Mus musculus Nxpe4 (NXPE family member 4)

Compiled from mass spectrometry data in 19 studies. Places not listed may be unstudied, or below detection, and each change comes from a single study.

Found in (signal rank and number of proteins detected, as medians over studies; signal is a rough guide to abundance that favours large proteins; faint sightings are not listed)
sublingual gland | no. 120 of 3900 (1 study)
blood myeloid cells | no. 530 of 6000 (1 study)
colon epithelium (Mus musculus with Citrobacter rodentium) | no. 1500 of 6300 (1 study)
distal colon | no. 1800 of 6000 (1 study)
intestinal epithelial cells | no. 2200 of 7300 (1 study)
colon epithelial cells | no. 1900 of 5800 (4 studies, 1300 to 3800)
colon | no. 3200 of 7500 (3 studies, 2200 to 4100)
splenic red pulp macrophages | no. 3500 of 6400 (1 study)
femur | no. 3400 of 6200 (1 study)

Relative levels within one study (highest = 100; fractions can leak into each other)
sciatic nerve 100

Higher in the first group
DSS colitis day 38 vs healthy, in decellularized extracellular matrix of colon from mice: quantified only in DSS day 38 (n=5)
Slc6a6 (TauT) knockout vs wild type, in Lin-negative leukemia stem cells sorted from spleens of leukemic mice: 5.8-fold (n=5)

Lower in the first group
wild-type C. rodentium-attached cells (6 dpi) vs uninfected, in EpCAM+ colonic epithelial cells sorted from distal colon of C57BL/6 mice: 1.5-fold (n=3)
wild-type Citrobacter rodentium infection vs uninfected, in intestinal epithelial cells isolated from the colon of mice: 1.7-fold (n=2)

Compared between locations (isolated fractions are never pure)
GFP-positive interneurons vs GFP-negative cells, both from sham mice, in Mus musculus: 2.9-fold higher (n=6)